# Bordetella pertussis Probable acyl-CoA dehydrogenase (BP1445)

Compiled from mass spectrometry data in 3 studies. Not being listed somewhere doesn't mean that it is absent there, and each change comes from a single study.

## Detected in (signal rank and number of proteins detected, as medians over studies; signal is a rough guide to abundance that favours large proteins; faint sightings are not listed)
- cultured cells — #790 of 1500 (3 studies, 480 to 840)

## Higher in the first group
- Bordetella pertussis Tohama I cultured in Steiner-Scholte medium | hfq deletion vs wild type, both in iron-replete medium | 1.6× (n=4)
- Bordetella pertussis Tohama I cultured in Steiner-Scholte medium | hfq deletion vs wild type, both in iron-depleted medium | 2.4× (n=4)
- Bordetella pertussis Tohama I cells grown in Stainer-Scholte medium | 50 mM MgSO4 modulating conditions vs non-modulating conditions, in wild type | 1.8× (n=5)

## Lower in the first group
- Bordetella pertussis Tohama I cultured in Steiner-Scholte medium | iron-depleted vs iron-replete medium, wild type | 2.3× (n=4)
- Bordetella pertussis Tohama I cultured in Steiner-Scholte medium | iron-depleted vs iron-replete medium, hfq mutant | 1.5× (n=4)